Title: tesA (Esterase TesA) in Pseudomonas aeruginosa

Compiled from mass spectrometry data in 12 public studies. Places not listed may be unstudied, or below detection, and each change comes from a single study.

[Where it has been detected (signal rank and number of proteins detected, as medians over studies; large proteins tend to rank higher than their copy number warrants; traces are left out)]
- cultured cells | #1300 of 3000 (9 studies, middle half 1200 to 1500)

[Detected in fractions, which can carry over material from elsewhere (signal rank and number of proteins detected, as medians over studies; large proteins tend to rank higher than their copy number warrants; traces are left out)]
- cultured cells, membranes | #980 of 3600 (1 study)

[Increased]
- oxaborole-resistant mutant 5 vs wild type [Pseudomonas aeruginosa cultured in LB medium to early stationary phase]: quantified only in Mutant 5 (n=4)
- oxaborole-resistant mutant 7 vs wild type [Pseudomonas aeruginosa cultured in LB medium to early stationary phase]: quantified only in Mutant 7 (n=4)
- oxaborole-resistant mutant 10 vs wild type [Pseudomonas aeruginosa cultured in LB medium to early stationary phase]: quantified only in Mutant 10 (n=4)
- oxaborole-resistant mutant 11 vs wild type [Pseudomonas aeruginosa cultured in LB medium to early stationary phase]: quantified only in Mutant 11 (n=4)

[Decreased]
- aztreonam (4 h) vs untreated 4 h control [Pseudomonas aeruginosa clinical isolate LESB58 grown in cation-adjusted Mueller-Hinton broth]: 2.2x (n=4)
- piperacillin (4 h) vs untreated 4 h control [Pseudomonas aeruginosa clinical isolate LESB58 grown in cation-adjusted Mueller-Hinton broth]: 2.2x (n=4)

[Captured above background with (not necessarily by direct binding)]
- CyC32yne probe pull-down vs DMSO control pull-down [total lysate of Pseudomonas aeruginosa PAO1]: quantified only in CyC32yne probe (n=3)
- 20 µM D3 probe enrichment vs DMSO [streptavidin enrichments of D3 probe-labelled proteins from Pseudomonas aeruginosa PAO1 cells]: 39x (n=4)
- 50 µM D3 probe enrichment vs DMSO [streptavidin enrichments of D3 probe-labelled proteins from Pseudomonas aeruginosa PAO1 cells]: 47x (n=4)
- 100 µM D3 probe enrichment vs DMSO [streptavidin enrichments of D3 probe-labelled proteins from Pseudomonas aeruginosa PAO1 cells]: 63x (n=4)
- 10 µM D3 probe enrichment vs DMSO [streptavidin enrichments of D3 probe-labelled proteins from Pseudomonas aeruginosa PAO1 cells]: 11x (n=4)